# Homo sapiens ACTG2 – Actin, gamma-enteric smooth muscle

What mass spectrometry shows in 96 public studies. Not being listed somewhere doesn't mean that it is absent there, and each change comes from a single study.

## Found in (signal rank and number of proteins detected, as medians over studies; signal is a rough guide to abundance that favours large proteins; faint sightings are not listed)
  colon submucosa/wall — no. 1 of 3000 (1 study)
  colorectal tumor — no. 4 of 4700 (4 studies, 2 to 1500)
  colon mucosa — no. 4 of 3300 (3 studies, 3 to 2000)
  visceral adipose tissue — no. 5 of 2500 (1 study)
  thyroid — no. 7 of 1900 (1 study)
  fibroblastic foci — no. 13 of 2700 (1 study)
  lung fibroblasts on scaffold — no. 6 of 390 (1 study)
  teratoma — no. 19 of 3400 (1 study)
  colorectal adenoma — no. 27 of 5200 (2 studies, 15 to 39)
  adrenal gland — no. 32 of 6900 (2 studies, 10 to 53)
  cardiac microtissue — no. 25 of 3300 (1 study)
  drain fluid — no. 21 of 1500 (1 study)
  medulloblastoma — no. 47 of 7200 (1 study)
  colon cancer cells — no. 44 of 6100 (1 study)
  carotid artery — no. 27 of 2200 (1 study)
  IMR-90 cells — no. 54 of 8500 (1 study)
  melanoma — no. 76 of 7300 (1 study)
  myocardium — no. 49 of 2800 (1 study)
  gingival fibroblasts (Homo sapiens with Human alphaherpesvirus 1) — no. 76 of 5200 (1 study)
  colon goblet cells — no. 120 of 6800 (1 study)
  olfactory mucosa — no. 100 of 3300 (1 study)
  MCF7-TR cells — no. 98 of 3100 (1 study)
  amniotic fluid — no. 94 of 1700 (2 studies, 70 to 120)
  SGBS preadipocytes — no. 150 of 2600 (1 study)
  SW620 cells — no. 250 of 6800 (3 studies, 81 to 3900)
  aortic valve — no. 220 of 3800 (1 study)
  pancreatic stroma — no. 270 of 5300 (1 study)
  epithelium overlying fibroblastic foci — no. 190 of 2500 (1 study)
  type 2 skeletal muscle fibers — no. 180 of 1900 (1 study)
  temporal artery — no. 290 of 4200 (1 study)
  alveoli — no. 170 of 1400 (1 study)
  femoral artery — no. 280 of 3600 (1 study)
  occipital artery — no. 310 of 4200 (1 study)
  OVCAR-3 cells — no. 420 of 7300 (1 study)
  OV81.2 cells — no. 430 of 7200 (1 study)
  oral squamous cell carcinoma — no. 370 of 4600 (1 study)
  colon organoids — no. 480 of 7500 (1 study)
  type 1 skeletal muscle fibers — no. 250 of 1900 (1 study)
  brain — no. 450 of 5500 (2 studies, 66 to 840)
  honeycomb cyst airway — no. 400 of 3500 (1 study)
  Kasumi-1 cells — no. 510 of 4200 (1 study)
  liver metastasis — no. 740 of 7000 (1 study)
  vertebral bone — no. 170 of 360 (1 study)
  NCI-H2030 cells — no. 760 of 6200 (1 study)
  prostate — no. 700 of 4700 (2 studies, 290 to 1100)
  small airway — no. 550 of 2600 (1 study)
  B cells — no. 590 of 2400 (2 studies, 39 to 1100)
  articular chondrocytes — no. 1000 of 7200 (1 study)
  ovarian tumor — no. 1200 of 8900 (1 study)
  colon — no. 860 of 4400 (4 studies, 32 to 2000)
  OV231 cells — no. 1200 of 7200 (1 study)
  patient-derived tumoroids — no. 1200 of 6600 (1 study)
  head and neck squamous cell carcinoma tumor — no. 1400 of 9200 (1 study)
  CD8+ T cells — no. 720 of 2100 (1 study)
  PEO1 cells — no. 1300 of 6300 (1 study)
  trigeminal ganglion — no. 810 of 2300 (1 study)
  exocrine pancreas parenchyma — no. 1400 of 5900 (1 study)
  bone marrow plasma cells — no. 1200 of 3900 (1 study)
  thoracic aorta — no. 1600 of 6800 (1 study)
  mobilized peripheral blood CD34+ cells — no. 1800 of 8300 (1 study)
  paraganglioma — no. 1200 of 3500 (1 study)
  prostate cancer organoids — no. 1700 of 7100 (1 study)
  pancreas — no. 1700 of 6400 (1 study)
  tear fluid — no. 1100 of 2400 (2 studies, 240 to 2000)
  hepatic stellate cells — no. 1900 of 6400 (1 study)
  induced hepatocytes — no. 1900 of 5900 (1 study)
  glioblastoma primary cells — no. 1500 of 3200 (1 study)
  Purkinje cells — no. 1600 of 3400 (1 study)
  naive B cells — no. 1200 of 1800 (1 study)
  Merkel cell carcinoma xenograft tumor (Homo sapiens with Mus musculus) — no. 3300 of 11000 (1 study)
  stratum corneum — no. 1900 of 3500 (1 study)
  lung tumor — no. 2800 of 6800 (2 studies, 870 to 4800)
  cancer-associated fibroblasts — no. 2900 of 6700 (2 studies, 1700 to 4100)
  EBC-1 cells — no. 3100 of 7100 (1 study)
  cerebral organoids — no. 3100 of 7200 (2 studies, 2500 to 3700)
  leukemic stem/progenitor cells — no. 3400 of 7800 (1 study)
  T47D cells — no. 3200 of 5900 (1 study)
  KM12C cells — no. 4100 of 6800 (1 study)
  KM12SM cells — no. 4400 of 6700 (1 study)

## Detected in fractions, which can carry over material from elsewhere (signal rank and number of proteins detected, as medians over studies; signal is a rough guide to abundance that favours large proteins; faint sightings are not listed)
  lung scaffold, decellularized extracellular matrix — no. 9 of 480 (1 study)
  mesenchymal stromal cells, extracellular vesicles — no. 22 of 2200 (1 study)
  Expi293F cells, extracellular vesicles — no. 100 of 2900 (1 study)
  A549 cells, cytosol — no. 60 of 240 (1 study)
  HEK293 cells, soluble fraction — no. 260 of 4300 (1 study)
  A549 cells, cytosol (Homo sapiens with Influenza A virus) — no. 61 of 240 (1 study)
  aorta, anion exchange late peak — no. 200 of 1200 (1 study)
  aorta, whole extract — no. 260 of 1200 (1 study)
  aorta, anion exchange early peak — no. 260 of 1200 (1 study)
  U2OS cells, chromatin — no. 570 of 3600 (2 studies, 370 to 770)
  angular gyrus, sarkosyl-insoluble fraction — no. 690 of 4000 (1 study)

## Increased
  doxycycline-induced EWSR1-ERG knockdown vs untreated [human EW-3 Ewing sarcoma cells with doxycycline-inducible EWSR1-ERG shRNA]: 4.2x (n=3)
  induced hepatocytes vs iPSCs, both control [induced hepatocytes differentiated from human iPSCs in culture vs human induced pluripotent stem cells]: quantified only in iHep control (n=5)
  day 60 vs day 5 of maturation, cTnC D65A mutant [human iPSC-derived cardiomyocytes]: quantified only in D65A day 60 flat (n=3)
  day 17 of differentiation vs day 0 [human induced pluripotent stem cells differentiated into keratinocytes in culture]: 2.2x (n=5)
  passage 0 vs day 17 of differentiation [human induced pluripotent stem cells differentiated into keratinocytes in culture]: 1.7x (n=5)

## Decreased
  adrenocortical tumour vs normal adrenal tissue [adrenal gland tissue from children]: 3.2x (n=32)
  primary colorectal cancer tumour vs normal colon tissue [formalin-fixed paraffin-embedded tissue from colorectal cancer patients]: 2.9x (n=16)
  colorectal cancer tumor vs adjacent normal tissue [colon tissue from colorectal cancer patients]: 3.3x (n=45)
  replicative senescent vs proliferative, both ATP-supplemented [NP-40-soluble fraction of human IMR90 lung fibroblasts]: 2.1x (n=4)
  hydrogen peroxide (2 h, lysed 24 h later) vs untreated [proliferative early-passage human IMR90 lung fibroblasts]: 2.1x (n=3)
  cisplatin-resistant vs cisplatin-sensitive [human MDA-MB-231 triple-negative breast cancer cells]: 1.6x (n=3)
  doxycycline-induced EWSR1-FLI1 knockdown vs untreated [human RD-ES Ewing sarcoma cells with doxycycline-inducible EWSR1-FLI1 shRNA]: 3.1x (n=3)

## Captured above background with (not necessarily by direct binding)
  PRICKLE3 miniTurboID vs miniTurboID alone [streptavidin pull-downs of biotinylated proteins from human HEK293 T-REx cells expressing miniTurboID-V5]: 3.5x (n=5)
  MFN2 pull-down vs IgG control pull-down, in wild-type cells [anti-MFN2 immunoprecipitations from human MShef11 embryonic stem cells vs anti-IgG control immunoprecipitations from human MShef11 embryonic stem cells]: 3.4x (n=3)

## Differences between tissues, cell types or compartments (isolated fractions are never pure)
  cancer-associated fibroblasts vs cancer cell lines [Homo sapiens]: 84x higher (n=3)
  CD8+ T cells vs B cells [Homo sapiens]: 2.1x higher (n=4)
  epithelium overlying fibroblastic foci vs IPF alveoli [laser-capture microdissected formalin-fixed lung tissue from humans]: 2.1x lower (n=11)
  fibroblastic foci vs IPF alveoli [laser-capture microdissected formalin-fixed lung tissue from humans]: 9.6x higher (n=12)
  hepatic stellate cells vs hepatocytes [Homo sapiens]: quantified only in Stellate cells (n=3)